Arabidopsis thaliana Glucan endo-1,3-beta-glucosidase 2 (At1g66250)

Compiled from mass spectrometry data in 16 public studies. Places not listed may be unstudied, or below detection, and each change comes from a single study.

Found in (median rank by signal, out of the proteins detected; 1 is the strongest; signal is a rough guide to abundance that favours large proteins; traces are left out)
- seed; #2300 of 7800 (1 study)
- root; #3000 of 7100 (4 studies, 2200 to 3400)
- whole plant; #2900 of 6300 (3 studies, 2000 to 4000)
- seedling; #2800 of 5400 (5 studies, 1600 to 3600)

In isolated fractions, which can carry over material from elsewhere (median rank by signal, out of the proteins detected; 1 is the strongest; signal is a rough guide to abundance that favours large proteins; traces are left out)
- cultured cells, clathrin-coated vesicles; #260 of 3400 (1 study)
- root, plasma membrane; #1000 of 4800 (1 study)

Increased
- seeds of Arabidopsis thaliana accession Cvi-0 vs seeds of Arabidopsis thaliana accession Col-0; Cvi-0 vs Col-0, imbibed seeds, monosomal fraction: 5.5× (n=3)

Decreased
- Arabidopsis thaliana cell suspension cultures; light-grown vs dark-grown: quantified only in dark (n=4)